## Putative photosystem I reaction center subunit N (PsaN) in Vitis vinifera

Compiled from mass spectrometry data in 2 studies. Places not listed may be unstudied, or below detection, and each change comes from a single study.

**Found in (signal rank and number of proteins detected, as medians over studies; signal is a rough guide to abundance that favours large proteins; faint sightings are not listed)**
• leaf petiole | no. 190 of 3900 (1 study)
• leaf petiole (Vitis vinifera with Grapevine red blotch virus) | no. 330 of 4000 (1 study)
• young leaf (Vitis vinifera with Grapevine red blotch virus) | no. 410 of 2400 (1 study)
• berry skin (Vitis vinifera with Vitis berlandieri with Vitis riparia) | no. 270 of 1000 (1 study)
• berry skin | no. 290 of 1000 (1 study)
• leaf | no. 580 of 2900 (1 study)
• young leaf | no. 530 of 2400 (1 study)
• leaf (Vitis vinifera with Grapevine red blotch virus) | no. 900 of 3000 (1 study)